Serine/threonine-protein phosphatase 2A 55 kDa regulatory subunit B delta isoform (Ppp2r2d) in Mus musculus [Q925E7]

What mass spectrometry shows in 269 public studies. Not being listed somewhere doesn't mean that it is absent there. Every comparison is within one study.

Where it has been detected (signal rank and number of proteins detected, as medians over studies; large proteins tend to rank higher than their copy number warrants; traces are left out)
  granulosa cells [no. 610 of 3200 (1 study)]
  retinal progenitor cells [no. 990 of 4700 (1 study)]
  oocytes and preimplantation embryos [no. 940 of 2600 (1 study)]
  pancreatic islets [no. 1800 of 8400 (3 studies, 1600 to 2100)]
  late 2-cell embryo [no. 1500 of 5200 (2 studies, 1200 to 1700)]
  dentate gyrus [no. 1400 of 4700 (1 study)]
  MII oocytes [no. 1500 of 5200 (2 studies, 1100 to 1800)]
  late 1-cell embryo [no. 1600 of 5200 (2 studies, 1400 to 1900)]
  reticulocytes [no. 1200 of 2700 (1 study)]
  small cell lung cancer cells [no. 1800 of 5700 (1 study)]
  Th17 cells [no. 1500 of 3100 (1 study)]
  cortical neurons (Mus musculus with West Nile virus) [no. 1800 of 4800 (1 study)]
  hippocampal CA pyramidal cell layer [no. 1700 of 3800 (1 study)]
  midbrain [no. 2000 of 5100 (1 study)]
  neural retina [no. 2300 of 6200 (2 studies, 1500 to 3100)]
  spinal cord macrophages [no. 2700 of 8400 (1 study)]
  soleus muscle [no. 2100 of 5000 (2 studies, 1800 to 2400)]
  pancreatic cancer organoids [no. 2200 of 5100 (1 study)]
  cerebral cortex [no. 2500 of 6700 (8 studies, middle half 2100 to 3200)]
  CLU177 cells [no. 2000 of 4100 (1 study)]
  dorsal root ganglion [no. 3000 of 8800 (2 studies, 2900 to 3100)]
  cerebellum [no. 2600 of 6600 (5 studies, 2300 to 3500)]
  embryonic stem cells [no. 2400 of 5500 (14 studies, middle half 2200 to 3300)]
  gastrocnemius muscle [no. 2200 of 4700 (2 studies, 1700 to 2700)]
  striatum [no. 2500 of 5700 (7 studies, 720 to 3400)]
  sciatic nerve [no. 2700 of 6700 (4 studies, 2500 to 3100)]
  blastocyst [no. 2400 of 5200 (2 studies, 2200 to 2600)]
  hypothalamus [no. 2700 of 6300 (5 studies, 1600 to 3400)]
  nucleus pulposus [no. 2300 of 4300 (1 study)]
  Hepa 1-6 cells [no. 3100 of 7800 (1 study)]
  hippocampus [no. 2500 of 5100 (24 studies, middle half 2100 to 2800)]
  thoracic aorta [no. 3100 of 7900 (1 study)]
  naive CD4+ T cells [no. 2300 of 4200 (2 studies, 1600 to 3000)]
  hippocampal neurons [no. 3100 of 7300 (2 studies, 2700 to 3400)]
  corpus callosum [no. 2600 of 5100 (2 studies, 2200 to 2900)]
  visceral adipose tissue [no. 2900 of 6300 (2 studies, 1900 to 3900)]
  full-grown oocytes [no. 2400 of 4200 (1 study)]
  primary neurons [no. 3500 of 9200 (1 study)]
  forebrain [no. 3200 of 7600 (1 study)]
  cortico-hippocampal neurons [no. 2300 of 3800 (1 study)]
  thalamus [no. 3500 of 8800 (1 study)]
  Th2 cells [no. 3200 of 7100 (1 study)]
  prefrontal cortex [no. 2800 of 5600 (2 studies, 2700 to 3000)]
  spinal cord [no. 2800 of 5400 (2 studies, 2400 to 3200)]
  microglia [no. 3300 of 7400 (3 studies, 2500 to 5900)]
  activated CD4+ T cells [no. 2700 of 4800 (1 study)]
  retina [no. 3000 of 5900 (6 studies, 2500 to 4100)]
  cardiac outflow tract [no. 3100 of 6200 (1 study)]
  heart [no. 2900 of 5700 (6 studies, 2700 to 4300)]
  spermatocytes [no. 3300 of 7000 (1 study)]
  cortical neurons [no. 3000 of 5800 (6 studies, 2500 to 3400)]
  skeletal muscle [no. 2600 of 4200 (4 studies, 2500 to 3800)]
  brain [no. 3100 of 6000 (29 studies, middle half 2600 to 3600)]
  oocytes [no. 2500 of 3700 (3 studies, 1900 to 3700)]
  cultured hippocampal neurons [no. 2700 of 4400 (1 study)]
  thymus [no. 3600 of 7800 (3 studies, 2200 to 5200)]
  subcutaneous adipose tissue [no. 3900 of 8700 (1 study)]
  epididymal white adipose tissue [no. 3100 of 5500 (4 studies, 2800 to 4000)]
  brown adipose tissue [no. 3000 of 5300 (4 studies, 990 to 3600)]
  dentate gyrus granule cell layer [no. 2600 of 3700 (1 study)]
  gonadal adipose tissue [no. 3500 of 6400 (1 study)]
  embryonic cerebral cortex [no. 3500 of 6200 (2 studies, 3300 to 3700)]
  T cells [no. 3800 of 7400 (1 study)]
  Pfa1 cells [no. 2800 of 4100 (1 study)]
  tenocytes [no. 3500 of 6200 (1 study)]
  testis [no. 3900 of 7800 (4 studies, 2600 to 5200)]
  neuroblastoma tumor [no. 4100 of 8200 (2 studies, 3500 to 4700)]
  primary myoblasts [no. 3500 of 6000 (1 study)]
  spleen [no. 4100 of 8300 (3 studies, 3900 to 4900)]
  kidney [no. 3800 of 6700 (6 studies, 2100 to 4900)]
  podocytes [no. 4000 of 7400 (1 study)]
  spermatogonia [no. 3900 of 7300 (1 study)]
  muscle stem cells [no. 3800 of 6900 (1 study)]
  liver [no. 3800 of 6500 (21 studies, middle half 3500 to 4100)]
  ovary [no. 4200 of 7900 (1 study)]
  gastruloids [no. 3500 of 5500 (1 study)]
  subcutaneous white adipose tissue [no. 3700 of 6100 (3 studies, 3200 to 3900)]
  pancreatic epithelial cells [no. 3500 of 5400 (1 study)]
  round spermatids [no. 3400 of 5200 (1 study)]
  blood myeloid cells [no. 3700 of 6000 (1 study)]
  CD4+ T cells [no. 4200 of 7500 (2 studies, 4100 to 4300)]
  lung [no. 4100 of 7400 (8 studies, middle half 3300 to 4600)]
  Neuro-2a cells [no. 4100 of 7200 (2 studies, 3700 to 4500)]
  bone marrow-derived macrophages [no. 4100 of 7100 (4 studies, 2400 to 4600)]
  posterior presomitic mesoderm [no. 4200 of 7400 (1 study)]
  adipose tissue [no. 4000 of 6500 (1 study)]
  NIH-3T3 cells [no. 4100 of 6800 (1 study)]
  glomeruli [no. 4900 of 9700 (1 study)]
  bone marrow [no. 4400 of 7600 (2 studies, 4000 to 4700)]
  anterior presomitic mesoderm [no. 4400 of 7500 (1 study)]
  CD8+ T cells [no. 4200 of 7100 (7 studies, 3800 to 4900)]
  CGR8 cells [no. 3900 of 6000 (1 study)]
  somites [no. 4400 of 7500 (1 study)]
  embryonic fibroblasts [no. 4200 of 6900 (9 studies, middle half 3900 to 4500)]
  pluripotent stem cells [no. 4200 of 7000 (1 study)]
  NSC-34 cells [no. 4000 of 6300 (1 study)]
  spinal cord stem cell cultures [no. 4500 of 7700 (1 study)]
  IMG microglial cells [no. 4500 of 7700 (2 studies, 4000 to 5000)]
  large intestine [no. 4400 of 7300 (1 study)]
  lung fibroblasts [no. 4300 of 7100 (1 study)]
  activated B cells [no. 4500 of 7800 (2 studies, 4300 to 4800)]
  pancreas [no. 4400 of 7400 (2 studies, 4300 to 4600)]
  γδT17 cells [no. 4000 of 6100 (1 study)]
  peritoneal macrophages [no. 4300 of 6800 (1 study)]
  B cells [no. 4100 of 6000 (1 study)]
  cultured microglia [no. 4400 of 7000 (1 study)]
  stomach [no. 4600 of 7700 (3 studies, 4500 to 4900)]
  fibroblasts [no. 4700 of 7900 (1 study)]
  E0771 cells [no. 4100 of 6000 (1 study)]
  brain endothelial cells [no. 4300 of 6400 (2 studies, 3800 to 4700)]
  kidney tubules [no. 4400 of 6600 (1 study)]
  liver sinusoidal endothelial cells [no. 4300 of 6500 (1 study)]
  mini-oocytes [no. 4200 of 6000 (1 study)]
  kidney glomerulus [no. 5100 of 8800 (1 study)]
  colon [no. 5200 of 8800 (3 studies, 2800 to 5400)]
  embryo head [no. 4800 of 7400 (1 study)]
  BV-2 cells [no. 4700 of 7100 (2 studies, 4200 to 5300)]
  pancreatic cancer cells [no. 4800 of 7100 (1 study)]
  lymph node T cells [no. 4800 of 7000 (1 study)]
  intestinal epithelial cells [no. 5000 of 7300 (1 study)]
  blood progenitor cells [no. 5800 of 8300 (1 study)]

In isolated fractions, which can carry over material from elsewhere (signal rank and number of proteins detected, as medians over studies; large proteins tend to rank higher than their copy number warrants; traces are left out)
  striatum, synaptosomes [no. 810 of 7800 (1 study)]
  gastrocnemius muscle, soluble fraction [no. 920 of 4300 (1 study)]
  hippocampus, cytosol [no. 1500 of 7800 (1 study)]
  cerebral cortex, cytosol [no. 1900 of 8200 (1 study)]

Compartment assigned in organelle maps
  cytoplasm [liver]

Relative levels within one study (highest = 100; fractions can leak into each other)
  brain 100, liver 54, kidney 53
  brain 100, skeletal muscle 64, heart 54, gonadal adipose tissue 50, down to small intestine 26
  sciatic nerve 100, dorsal spinal cord 80, dorsal root ganglion 72
  fractions of neural stem cells: cytosol 100, whole 45, nucleus 13
  septum 100, striatum 86, tectum 78, frontal cortex 63, down to hippocampus 46

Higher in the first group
  Eif4a1 knockout vs wild type, in splenic B cells from Cd23-cre mice activated for 24 h on CD40L-expressing feeder cells with IL-4: 1.9-fold (n=3)
  serum/LIF steady state vs 2iL ground state, in mouse E14Tg2a embryonic stem cells: 1.7-fold (n=3)
  epiblast-like stem cells (72 h) vs 2iL ground state, in mouse E14Tg2a embryonic stem cells: 1.9-fold (n=3)
  2iL to serum/LIF for 1 day vs 2iL, in mouse E14Tg2a embryonic stem cells: 1.6-fold (n=3)
  2iL to serum/LIF for 3 days vs 2iL, in mouse E14Tg2a embryonic stem cells: 2-fold (n=3)
  2iL to serum/LIF for 7 days vs 2iL, in mouse E14Tg2a embryonic stem cells: 1.6-fold (n=3)
  liver-specific Lonp1 knockout vs wild type, in liver of mice: 1.8-fold (n=3)
  hepatocyte-specific Atg7 knockout vs control, in cytoplasmic fraction of livers from 3-month-old C57BL/6 mice: 1.9-fold
  32 °C vs 37 °C, both in 350 mOsm/l medium, in quiescent primary lung fibroblasts from mice, grown to confluence in culture: 1.3-fold (n=2)
  IgE and IL-33 vs untreated, in cultured primary mouse mast cells: 1.5-fold (n=4)
  IL-4 and IL-33 vs untreated, in cultured primary mouse mast cells: 1.6-fold (n=4)
  IgE, IL-4 and IL-33 vs untreated, in cultured primary mouse mast cells: 1.5-fold (n=4)
  round spermatids vs late diplotene spermatocytes, in sorted male germ cells from mouse testis: 11-fold (n=3)
  early diplotene vs late pachytene spermatocytes, in sorted male germ cells from mouse testis: 1.8-fold (n=3)

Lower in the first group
  LPS + IL-4 stimulation vs naive, in primary B cells from mouse lymph nodes, activated in culture: 2.8-fold (n=3)
  12 weeks high-fat diet vs chow diet, in wild type, in brown adipose tissue of mice: 1.6-fold (n=4)
  CYLD-deficient vs wild-type, day 3 of reprogramming, in mouse embryonic fibroblasts and early iPSC colonies during reprogramming with Yamanaka factors: 1.8-fold (n=3)
  CYLD-deficient vs wild-type, day 4 of reprogramming, in mouse embryonic fibroblasts and early iPSC colonies during reprogramming with Yamanaka factors: 1.7-fold (n=3)
  LPS (6 h) vs untreated, in immortalized mouse macrophages (wild type): 5.3-fold (n=3)
  LPS (24 h) vs untreated, in immortalized mouse macrophages (wild type): 5.3-fold (n=3)
  LPS (6 h) vs untreated, in MARCKS knockout cells, in immortalized mouse macrophages with CRISPR MARCKS knockout: 5.6-fold (n=3)
  LPS (24 h) vs untreated, in MARCKS knockout cells, in immortalized mouse macrophages with CRISPR MARCKS knockout: 6.4-fold (n=3)
  4F mini-oocytes (day 21) vs in vivo fully grown oocytes, in oocyte-like cells (mini-oocytes) induced in culture from mouse embryonic stem cells vs fully grown oocytes collected from ovaries of mice: 2.6-fold (n=3)
  Ube2h conditional knockout (Vav1-Cre) vs wild type, in sorted blood reticulocytes of mice: 1.5-fold (n=3)
  zygotene vs leptotene spermatocytes, in sorted male germ cells from mouse testis: 3-fold (n=3)

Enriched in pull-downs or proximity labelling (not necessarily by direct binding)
  microcystin-LR beads vs empty beads, double knockout cells, in microcystin-LR bead pull-downs from mouse embryonic fibroblasts: 4.6-fold (n=3)
  BirA*-PDLIM5 proximity labelling vs BirA* control, in streptavidin pull-downs of biotinylated proteins from mouse im-PSC-C2 pancreatic fibroblasts: 2.6-fold (n=3)
  GFP-liprin-α1 pull-down vs GFP alone, basal glucose, in anti-GFP pull-downs from mouse MIN6 cells expressing GFP-liprin-α1 vs anti-GFP pull-downs from mouse MIN6 cells expressing GFP: quantified only in Liprin basal (n=3)
  wild-type Cplx4 peptide pull-down vs SNARE-binding-deficient mutant Cplx4 peptide pull-down, in Cplx4 peptide affinity purifications from detergent extracts of adult mouse retina: 7.3-fold (n=6, technical repeats)

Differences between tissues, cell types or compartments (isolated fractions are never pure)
  isolated brain endothelial cells vs full brain tissue, in Mus musculus: 1.9-fold lower (n=4)
  kidney vs brain, in Mus musculus: 1.9-fold lower (n=2)
  liver vs brain, in Mus musculus: 1.9-fold lower (n=2)
  nucleus vs cytosol, in mouse neural stem cells: 5.3-fold lower (n=4)